Csmd2 (CUB and Sushi multiple domains 2) in Rattus norvegicus

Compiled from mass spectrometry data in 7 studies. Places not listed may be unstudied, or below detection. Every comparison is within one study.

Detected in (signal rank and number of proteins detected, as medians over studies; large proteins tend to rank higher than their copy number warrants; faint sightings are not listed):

PC12 cells — rank 1500 of 3900 (1 study)
INS-1E cells — rank 2600 of 10000 (1 study)
spinal cord — rank 2300 of 7100 (1 study)
frontal cortex — rank 2500 of 5800 (2 studies, 1800 to 3300)
hippocampus — rank 3800 of 8500 (2 studies, 3500 to 4200)

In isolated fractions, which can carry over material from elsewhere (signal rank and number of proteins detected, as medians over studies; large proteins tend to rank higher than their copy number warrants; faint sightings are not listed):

INS-1E cells, membranes — rank 1700 of 9300 (1 study)
frontal cortex, synaptosomes — rank 1500 of 6700 (1 study)
INS-1E cells, nucleus — rank 2200 of 9300 (1 study)

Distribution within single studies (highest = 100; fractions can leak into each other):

fractions of INS-1E cells: membranes 100, nucleus 83, whole 58